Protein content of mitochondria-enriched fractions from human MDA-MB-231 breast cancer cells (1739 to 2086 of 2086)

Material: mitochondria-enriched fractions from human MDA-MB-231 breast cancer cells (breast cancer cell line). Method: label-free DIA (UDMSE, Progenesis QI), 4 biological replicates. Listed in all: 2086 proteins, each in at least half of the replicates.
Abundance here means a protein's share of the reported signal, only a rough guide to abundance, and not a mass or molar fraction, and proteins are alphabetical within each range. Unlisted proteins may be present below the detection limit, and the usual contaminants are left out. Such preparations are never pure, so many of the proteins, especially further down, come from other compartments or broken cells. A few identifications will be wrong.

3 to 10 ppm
Gene	Accession	Protein name
ABCA7	Q8IZY2	Phospholipid-transporting ATPase ABCA7
ABCB5	Q2M3G0	ATP-binding cassette sub-family B member 5
ABCC1	P33527	Multidrug resistance-associated protein 1
ACTR1A	P61163	Alpha-centractin
ADAMTS20	P59510	A disintegrin and metalloproteinase with thrombospondin motifs 20
ADGRD2	Q7Z7M1	Adhesion G protein-coupled receptor D2
AKAP11	Q9UKA4	A-kinase anchor protein 11
AKAP5	P24588	A-kinase anchor protein 5
ALDH8A1	Q9H2A2	2-aminomuconic semialdehyde dehydrogenase
ARHGAP4	P98171	Rho GTPase-activating protein 4
ARMCX4	Q5H9R4	Armadillo repeat-containing X-linked protein 4
ASTN1	O14525	Astrotactin-1
ATAD2B	Q9ULI0	ATPase family AAA domain-containing protein 2B
ATP8B1	O43520	Phospholipid-transporting ATPase IC
BAZ2B	Q9UIF8	Bromodomain adjacent to zinc finger domain protein 2B
BCAT2	O15382	Branched-chain-amino-acid aminotransferase, mitochondrial
BICDL2	A1A5D9	BICD family-like cargo adapter 2
CARS1	P49589	Cysteine--tRNA ligase, cytoplasmic
CASK	O14936	Peripheral plasma membrane protein CASK
CCDC39	Q9UFE4	Coiled-coil domain-containing protein 39
CCDC40	Q4G0X9	Coiled-coil domain-containing protein 40
CCDC88C	Q9P219	Protein Daple
CMYA5	Q8N3K9	Cardiomyopathy-associated protein 5
COL22A1	Q8NFW1	Collagen alpha-1(XXII) chain
COLGALT1	Q8NBJ5	Procollagen galactosyltransferase 1
CRYBG3	Q68DQ2	Very large A-kinase anchor protein
DAG1	Q14118	Dystroglycan 1
DCDC1	M0R2J8	Doublecortin domain-containing protein 1
DDX60	Q8IY21	Probable ATP-dependent RNA helicase DDX60
DHX58	Q96C10	ATP-dependent RNA helicase DHX58
DIP2A	Q14689	Disco-interacting protein 2 homolog A
DLGAP2	Q9P1A6	Disks large-associated protein 2
DNAH9	Q9NYC9	Dynein axonemal heavy chain 9
DOCK4	Q8N1I0	Dedicator of cytokinesis protein 4
DSCAM	O60469	Cell adhesion molecule DSCAM
EFCAB5	A4FU69	EF-hand calcium-binding domain-containing protein 5
EP400/EP400P1	Q96L91	E1A-binding protein p400
ERO1A	Q96HE7	ERO1-like protein alpha
ERP29	P30040	Endoplasmic reticulum resident protein 29
ETHE1	O95571	Persulfide dioxygenase ETHE1, mitochondrial
EVPL	Q92817	Envoplakin
EXOC6B	Q9Y2D4	Exocyst complex component 6B
FBN2	P35556	Fibrillin-2
FHAD1	B1AJZ9	Forkhead-associated domain-containing protein 1
FLT1	P17948	Vascular endothelial growth factor receptor 1
FREM2	Q5SZK8	FRAS1-related extracellular matrix protein 2
GBP6	Q6ZN66	Guanylate-binding protein 6
GGCX	P38435	Vitamin K-dependent gamma-carboxylase
GLTPD2	A6NH11	Glycolipid transfer protein domain-containing protein 2
GNA11	P29992	Guanine nucleotide-binding protein subunit alpha-11
GOLGA5	Q8TBA6	Golgin subfamily A member 5
GRIN2C	Q14957	Glutamate receptor ionotropic, NMDA 2C
GRM2	Q14416	Metabotropic glutamate receptor 2
HECW2	Q9P2P5	E3 ubiquitin-protein ligase HECW2
HS6ST3	Q8IZP7	Heparan-sulfate 6-O-sulfotransferase 3
HSPH1	Q92598	Heat shock protein 105 kDa
HYOU1	Q9Y4L1	Hypoxia up-regulated protein 1
IMPDH2	P12268	Inosine-5'-monophosphate dehydrogenase 2
IQGAP3	Q86VI3	Ras GTPase-activating-like protein IQGAP3
ITGAV	P06756	Integrin alpha-V
JAK1	P23458	Tyrosine-protein kinase JAK1
KAT6B	Q8WYB5	Histone acetyltransferase KAT6B
KIF26B	Q2KJY2	Kinesin-like protein KIF26B
KIF5A	Q12840	Kinesin heavy chain isoform 5A
LGALS3	P17931	Galectin-3
LRRC40	Q9H9A6	Leucine-rich repeat-containing protein 40
LRRC9	Q6ZRR7	Leucine-rich repeat-containing protein 9
LRRN2	O75325	Leucine-rich repeat neuronal protein 2
MCM7	P33993	DNA replication licensing factor MCM7
MFN1	Q8IWA4	Mitofusin-1
MICAL3	Q7RTP6	[F-actin]-monooxygenase MICAL3
MMAB	Q96EY8	Corrinoid adenosyltransferase MMAB
MRPL19	P49406	Large ribosomal subunit protein bL19m
MRPS22	P82650	Small ribosomal subunit protein mS22
MTA1	Q13330	Metastasis-associated protein MTA1
MYH3	P11055	Myosin-3
NAA25	Q14CX7	N-alpha-acetyltransferase 25, NatB auxiliary subunit
NIPSNAP3A/NIPSNAP3B	Q9UFN0	Protein NipSnap homolog 3A
NOX1	Q9Y5S8	NADPH oxidase 1
NUCKS1	Q9H1E3	Nuclear ubiquitous casein and cyclin-dependent kinase substrate 1
ODF2	Q5BJF6	Outer dense fiber protein 2
OTOF	Q9HC10	Otoferlin
PAICS	P22234	Bifunctional phosphoribosylaminoimidazole carboxylase/phosphoribosylaminoimidazole succinocarboxamide synthetase
PARPBP	Q9NWS1	PCNA-interacting partner
PDHA1	P08559	Pyruvate dehydrogenase E1 component subunit alpha, somatic form, mitochondrial
PFKFB2/PFKFB1	O60825	6-phosphofructo-2-kinase/fructose-2,6-bisphosphatase 2
PGD	P52209	6-phosphogluconate dehydrogenase, decarboxylating
PIBF1	Q8WXW3	Progesterone-induced-blocking factor 1
PIDD1	Q9HB75	p53-induced death domain-containing protein 1
PIGS	Q96S52	GPI-anchor transamidase component PIGS
PKP3	Q9Y446	Plakophilin-3
PLOD2	O00469	Procollagen-lysine,2-oxoglutarate 5-dioxygenase 2
PLOD3	O60568	Multifunctional procollagen lysine hydroxylase and glycosyltransferase LH3
PNMA1	Q8ND90	Paraneoplastic antigen Ma1
POLQ	O75417	DNA polymerase theta
PPEF2	O14830	Serine/threonine-protein phosphatase with EF-hands 2
PPFIA1	Q13136	Liprin-alpha-1
PPFIBP2	Q8ND30	Liprin-beta-2
PPIE	Q9UNP9	Peptidyl-prolyl cis-trans isomerase E
PPOX	P50336	Protoporphyrinogen oxidase
PPP1R12B	O60237	Protein phosphatase 1 regulatory subunit 12B
PRPF40A	O75400	Pre-mRNA-processing factor 40 homolog A
PTK2B	Q14289	Protein-tyrosine kinase 2-beta
PTPDC1	A2A3K4	Protein tyrosine phosphatase domain-containing protein 1
PTPRQ	Q9UMZ3	Phosphatidylinositol phosphatase PTPRQ
PYCR1	P32322	Pyrroline-5-carboxylate reductase 1, mitochondrial
PYGB	P11216	Glycogen phosphorylase, brain form
QSER1	Q2KHR3	Glutamine and serine-rich protein 1
RAB11FIP1	Q6WKZ4	Rab11 family-interacting protein 1
RAB35	Q15286	Ras-related protein Rab-35
RAP2B/RAP2A	P61225	Ras-related protein Rap-2b
RASAL2	Q9UJF2	Ras GTPase-activating protein nGAP
RASGRF2	O14827	Ras-specific guanine nucleotide-releasing factor 2
RBBP7	Q16576	Histone-binding protein RBBP7
RCC1	P18754	Regulator of chromosome condensation
RICTOR	Q6R327	Rapamycin-insensitive companion of mTOR
RIPK1	Q13546	Receptor-interacting serine/threonine-protein kinase 1
RP1	P56715	Oxygen-regulated protein 1
RPL11	P62913	Large ribosomal subunit protein uL5
RPL24	P83731	Large ribosomal subunit protein eL24
RPS23	P62266	Small ribosomal subunit protein uS12
RPS8	P62241	Small ribosomal subunit protein eS8
RUVBL2	Q9Y230	RuvB-like 2
SCO2	O43819	Protein SCO2 homolog, mitochondrial
SLC4A4	Q9Y6R1	Electrogenic sodium bicarbonate cotransporter 1
SLC7A5	Q01650	Large neutral amino acids transporter small subunit 1
SNTB2	Q13425	Beta-2-syntrophin
SNTG2	Q9NY99	Gamma-2-syntrophin
SPATA31G1	Q5VYM1	Spermatogenesis-associated protein 31G1
STRBP	Q96SI9	Spermatid perinuclear RNA-binding protein
SUPT16H	Q9Y5B9	FACT complex subunit SPT16
TARS2	Q9BW92	Threonine--tRNA ligase, mitochondrial
TCHP	Q9BT92	Trichoplein keratin filament-binding protein
TIMM50	Q3ZCQ8	Mitochondrial import inner membrane translocase subunit TIM50
TMX3	Q96JJ7	Protein disulfide-isomerase TMX3
TNFRSF10B	O14763	Tumor necrosis factor receptor superfamily member 10B
TOP1MT	Q969P6	DNA topoisomerase I, mitochondrial
TRIM25	Q14258	E3 ubiquitin/ISG15 ligase TRIM25
TTC41P	Q6P2S7	Putative tetratricopeptide repeat protein 41
UNC13B	A0A1B0GUS7	Protein unc-13 homolog B
USP24	Q9UPU5	Ubiquitin carboxyl-terminal hydrolase 24
VAMP3	Q15836	Vesicle-associated membrane protein 3
VIRMA	Q69YN4	Protein virilizer homolog
VWA3A	A6NCI4	von Willebrand factor A domain-containing protein 3A
ZC3H18	Q86VM9	Zinc finger CCCH domain-containing protein 18
ZFP1	Q6P2D0	Zinc finger protein 1 homolog
ZNF536	O15090	Zinc finger protein 536
ZNF541	Q9H0D2	Zinc finger protein 541
ZNF619	Q8N2I2	Zinc finger protein 619
ZNF697	Q5TEC3	Zinc finger protein 697

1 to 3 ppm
Gene	Accession	Description
ADAMTS7	Q9UKP4	A disintegrin and metalloproteinase with thrombospondin motifs 7
AFDN	P55196	Afadin
AK9	Q5TCS8	Adenylate kinase 9
AP2A2	O94973	AP-2 complex subunit alpha-2
ARHGAP45	Q92619	Rho GTPase-activating protein 45
ARHGEF38	Q9NXL2	Rho guanine nucleotide exchange factor 38
ATP13A1	Q9HD20	Endoplasmic reticulum transmembrane helix translocase
ATP2B1	P20020	Plasma membrane calcium-transporting ATPase 1
B4GALT1	P15291	Beta-1,4-galactosyltransferase 1
BRD4	O60885	Bromodomain-containing protein 4
CAND2	O75155	Cullin-associated NEDD8-dissociated protein 2
CCDC24	Q8N4L8	Coiled-coil domain-containing protein 24
CCDC57	Q2TAC2	Coiled-coil domain-containing protein 57
CDC42BPG	Q6DT37	Serine/threonine-protein kinase MRCK gamma
CDH12	P55289	Cadherin-12
CHD6	Q8TD26	Chromodomain-helicase-DNA-binding protein 6
CHERP	Q8IWX8	Calcium homeostasis endoplasmic reticulum protein
CHST4	Q8NCG5	Carbohydrate sulfotransferase 4
CILP2	Q8IUL8	Cartilage intermediate layer protein 2
CLASP2	O75122	CLIP-associating protein 2
CNTN2	Q02246	Contactin-2
COL1A1	P02452	Collagen alpha-1(I) chain
CPLANE1	Q9H799	Ciliogenesis and planar polarity effector 1
CPT1A	P50416	Carnitine O-palmitoyltransferase 1, liver isoform
CSPP1	Q1MSJ5	Centrosome and spindle pole-associated protein 1
CTNNB1	P35222	Catenin beta-1
CTTNBP2	Q8WZ74	Cortactin-binding protein 2
DCC	P43146	Netrin receptor DCC
DHTKD1	Q96HY7	2-oxoadipate dehydrogenase complex component E1
DIAPH3	Q9NSV4	Protein diaphanous homolog 3
DLG5	Q8TDM6	Disks large homolog 5
DNAJC10	Q8IXB1	DnaJ homolog subfamily C member 10
DOCK8	Q8NF50	Dedicator of cytokinesis protein 8
DRC3	Q9H069	Dynein regulatory complex subunit 3
EFHD1	Q9BUP0	EF-hand domain-containing protein D1
EIF3CL/EIF3C	B5ME19	Eukaryotic translation initiation factor 3 subunit C-like protein
EIF4G2	P78344	Eukaryotic translation initiation factor 4 gamma 2
ELMO3	Q96BJ8	Engulfment and cell motility protein 3
ENPEP	Q07075	Glutamyl aminopeptidase
ERCC6L	Q2NKX8	DNA excision repair protein ERCC-6-like
EXO1	Q9UQ84	Exonuclease 1
FAM120B	Q96EK7	Constitutive coactivator of peroxisome proliferator-activated receptor gamma
FAM3C	Q92520	Protein FAM3C
FHOD3	Q2V2M9	FH1/FH2 domain-containing protein 3
GATAD2A	Q86YP4	Transcriptional repressor p66-alpha
GCSH	P23434	Glycine cleavage system H protein, mitochondrial
GGT1	P19440	Glutathione hydrolase 1 proenzyme
GM2A	P17900	Ganglioside GM2 activator
GOLGA3	Q08378	Golgin subfamily A member 3
GOLGA8O/GOLGA8N/GOLGA8Q/…	A6NCC3	Golgin subfamily A member 8O
GTPBP6	O43824	Putative GTP-binding protein 6
HIPK3	Q9H422	Homeodomain-interacting protein kinase 3
HMMR	O75330	Hyaluronan mediated motility receptor
HPS3	Q969F9	BLOC-2 complex member HPS3
HSD17B1	P14061	17-beta-hydroxysteroid dehydrogenase type 1
HSPG2	P98160	Basement membrane-specific heparan sulfate proteoglycan core protein
IBA57	Q5T440	Iron-sulfur cluster assembly factor IBA57, mitochondrial
ICE1	Q9Y2F5	Little elongation complex subunit 1
IGSF10	Q6WRI0	Immunoglobulin superfamily member 10
IGSF9B	Q9UPX0	Protein turtle homolog B
INO80D	Q53TQ3	INO80 complex subunit D
INPP5E	Q9NRR6	Phosphatidylinositol polyphosphate 5-phosphatase type IV
INTS6	Q9UL03	Integrator complex subunit 6
KDM5D	Q9BY66	Lysine-specific demethylase 5D
KIAA1217	Q5T5P2	Sickle tail protein homolog
KIFC3	Q9BVG8	Kinesin-like protein KIFC3
KMT2B	Q9UMN6	Histone-lysine N-methyltransferase 2B
LAMA5	O15230	Laminin subunit alpha-5
LARS1	Q9P2J5	Leucine--tRNA ligase, cytoplasmic
LRP1B	Q9NZR2	Low-density lipoprotein receptor-related protein 1B
LRRC36	Q1X8D7	Leucine-rich repeat-containing protein 36
MACF1	A0A5F9ZGX0	Microtubule-actin cross-linking factor 1_ isoforms 1/2/3/5
MAIP1	Q8WWC4	m-AAA protease-interacting protein 1, mitochondrial
MAP4	P27816	Microtubule-associated protein 4
MAP4K2	Q12851	Mitogen-activated protein kinase kinase kinase kinase 2
MAP7D1	Q3KQU3	MAP7 domain-containing protein 1
MDC1	Q14676	Mediator of DNA damage checkpoint protein 1
MLH1	P40692	DNA mismatch repair protein Mlh1
MTCL3	Q5TF21	Microtubule cross-linking factor 3
MTHFD2	P13995	Bifunctional methylenetetrahydrofolate dehydrogenase/cyclohydrolase, mitochondrial
MTM1	Q13496	Myotubularin
NBEAL1	Q6ZS30	Neurobeachin-like protein 1
NDUFS5	O43920	NADH dehydrogenase [ubiquinone] iron-sulfur protein 5
NFKB1	P19838	Nuclear factor NF-kappa-B p105 subunit
NIPSNAP1	Q9BPW8	Protein NipSnap homolog 1
NMES1	Q9C002	Normal mucosa of esophagus-specific gene 1 protein
NPAS3	Q8IXF0	Neuronal PAS domain-containing protein 3
NSD2	O96028	Histone-lysine N-methyltransferase NSD2
OS9	Q13438	Protein OS-9
PCDHA2	Q9Y5H9	Protocadherin alpha-2
PCDHA4	Q9UN74	Protocadherin alpha-4
PCK2	Q16822	Phosphoenolpyruvate carboxykinase [GTP], mitochondrial
PHF3	Q92576	PHD finger protein 3
PMPCA	Q10713	Mitochondrial-processing peptidase subunit alpha
PPFIA2	O75334	Liprin-alpha-2
PPP6R3	Q5H9R7	Serine/threonine-protein phosphatase 6 regulatory subunit 3
RAD50	Q92878	DNA repair protein RAD50
RALA	P11233	Ras-related protein Ral-A
RALGAPB	Q86X10	Ral GTPase-activating protein subunit beta
RCN1	Q15293	Reticulocalbin-1
RDH13	Q8NBN7	Retinol dehydrogenase 13
RERE	Q9P2R6	Arginine-glutamic acid dipeptide repeats protein
RGS3	P49796	Regulator of G-protein signaling 3
ROBO3	Q96MS0	Roundabout homolog 3
RPL9	P32969	Large ribosomal subunit protein uL6
RSAD1	Q9HA92	Radical S-adenosyl methionine domain-containing protein 1, mitochondrial
RSF1	Q96T23	Remodeling and spacing factor 1
SARDH	Q9UL12	Sarcosine dehydrogenase, mitochondrial
SCAF11	Q99590	Protein SCAF11
SDCCAG8	Q86SQ7	Serologically defined colon cancer antigen 8
SEC23B	Q15437	Protein transport protein Sec23B
SEL1L	Q9UBV2	Protein sel-1 homolog 1
SEPTIN8	Q92599	Septin-8
SETD2	Q9BYW2	Histone-lysine N-methyltransferase SETD2
SIGLEC12	Q96PQ1	Sialic acid-binding Ig-like lectin 12
SLC25A11	Q02978	Mitochondrial 2-oxoglutarate/malate carrier protein
SLC39A7	Q92504	Zinc transporter SLC39A7
SLC4A11	Q8NBS3	Solute carrier family 4 member 11
SLIT2	O94813	Slit homolog 2 protein
SLK	Q9H2G2	STE20-like serine/threonine-protein kinase
SPATA31H1	Q68DN1	Spermatogenesis-associated protein 31H1
STOX2	Q9P2F5	Storkhead-box protein 2
STX4	Q12846	Syntaxin-4
SUCLG1	P53597	Succinate--CoA ligase [ADP/GDP-forming] subunit alpha, mitochondrial
SUGP2	Q8IX01	SURP and G-patch domain-containing protein 2
TBL2	Q9Y4P3	Transducin beta-like protein 2
TIMM9	Q9Y5J7	Mitochondrial import inner membrane translocase subunit Tim9
TNIK	Q9UKE5	TRAF2 and NCK-interacting protein kinase
TNPO1	Q92973	Transportin-1
TRAIP	Q9BWF2	E3 ubiquitin-protein ligase TRAIP
TRANK1	O15050	TPR and ankyrin repeat-containing protein 1
TRIM29	Q14134	Tripartite motif-containing protein 29
TXNDC5	Q8NBS9	Thioredoxin domain-containing protein 5
USP36	Q9P275	Ubiquitin carboxyl-terminal hydrolase 36
USP6	P35125	Ubiquitin carboxyl-terminal hydrolase 6
VWA8	A3KMH1	von Willebrand factor A domain-containing protein 8
WNK1	Q9H4A3	Serine/threonine-protein kinase WNK1
XPO5	Q9HAV4	Exportin-5
YBX3	P16989	Y-box-binding protein 3
ZNF780B/ZNF780A	Q9Y6R6	Zinc finger protein 780B
ZNF790	Q6PG37	Zinc finger protein 790

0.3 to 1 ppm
Gene	Accession	Protein
ANKRD20A12P	Q8NF67	Putative ankyrin repeat domain-containing protein 20A12 pseudogene
APBB1	O00213	Amyloid beta precursor protein binding family B member 1
APEH	P13798	Acylamino-acid-releasing enzyme
ARMC3	Q5W041	Armadillo repeat-containing protein 3
ATP5IF1	Q9UII2	ATPase inhibitor, mitochondrial
BPTF	Q12830	Nucleosome-remodeling factor subunit BPTF
CAVIN2	O95810	Caveolae-associated protein 2
CCDC157	Q569K6	Coiled-coil domain-containing protein 157
COX5A	P20674	Cytochrome c oxidase subunit 5A, mitochondrial
CTR9	Q6PD62	RNA polymerase-associated protein CTR9 homolog
ERC1	Q8IUD2	ELKS/Rab6-interacting/CAST family member 1
FBXL18	Q96ME1	F-box/LRR-repeat protein 18
GRK3	P35626	G protein-coupled receptor kinase 3
ITSN2	Q9NZM3	Intersectin-2
KANSL1L	A0AUZ9	KAT8 regulatory NSL complex subunit 1-like protein
KIF26A	Q9ULI4	Kinesin-like protein KIF26A
KLHL35	Q6PF15	Kelch-like protein 35
MPHOSPH9	Q99550	M-phase phosphoprotein 9
MRPL28	Q13084	Large ribosomal subunit protein bL28m
MTR	Q99707	Methionine synthase
NCAPH2	Q6IBW4	Condensin-2 complex subunit H2
NEBL	O76041	Nebulette
NRXN2	Q9P2S2	Neurexin-2
NUP160	Q12769	Nuclear pore complex protein Nup160
PEX19	P40855	Peroxisomal biogenesis factor 19
PRDX2	P32119	Peroxiredoxin-2
PTPN12	Q05209	Tyrosine-protein phosphatase non-receptor type 12
S100A16	Q96FQ6	Protein S100-A16
SASS6	Q6UVJ0	Spindle assembly abnormal protein 6 homolog
SNX1/SNX2	Q13596	Sorting nexin-1
ST8SIA3	O43173	Alpha-N-acetylneuraminate alpha-2,8-sialyltransferase ST8SIA3
SVEP1	Q4LDE5	Sushi, von Willebrand factor type A, EGF and pentraxin domain-containing protein 1
TAF1L	Q8IZX4	Transcription initiation factor TFIID subunit 1-like
TCHH	Q07283	Trichohyalin
ULK2	Q8IYT8	Serine/threonine-protein kinase ULK2
UPF1	Q92900	Regulator of nonsense transcripts 1
ZNF594	Q96JF6	Zinc finger protein 594
ZNF618	Q5T7W0	Zinc finger protein 618

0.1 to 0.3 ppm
Gene name	Protein id	Protein
ACE	P12821	Angiotensin-converting enzyme
BRD10	Q5HYC2	Uncharacterized bromodomain-containing protein 10
COL21A1	Q96P44	Collagen alpha-1(XXI) chain
CPT2	P23786	Carnitine O-palmitoyltransferase 2, mitochondrial
MAOA	P21397	Amine oxidase [flavin-containing] A
RBAK	Q9NYW8	RB-associated KRAB zinc finger protein
SEC24C	P53992	Protein transport protein Sec24C
SNRPD3	P62318	Small nuclear ribonucleoprotein Sm D3
ZMYM2	Q9UBW7	Zinc finger MYM-type protein 2

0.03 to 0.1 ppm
Symbol	Accession	Protein
ALS2	Q96Q42	Alsin
ATAD1	Q8NBU5	Outer mitochondrial transmembrane helix translocase
DCUN1D1	Q96GG9	DCN1-like protein 1
FSTL5	Q8N475	Follistatin-related protein 5
OXCT1	P55809	Succinyl-CoA:3-ketoacid coenzyme A transferase 1, mitochondrial
PA2G4	Q9UQ80	Proliferation-associated protein 2G4
PNPLA6	Q8IY17	Patatin-like phospholipase domain-containing protein 6

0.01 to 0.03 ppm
Gene	Accession	Protein name
CLPB	Q9H078	Mitochondrial disaggregase

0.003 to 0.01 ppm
Gene	Protein id	Name
IFT140	Q96RY7	Intraflagellar transport protein 140 homolog

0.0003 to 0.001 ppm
Gene	Accession	Name
SLC12A5	Q9H2X9	Solute carrier family 12 member 5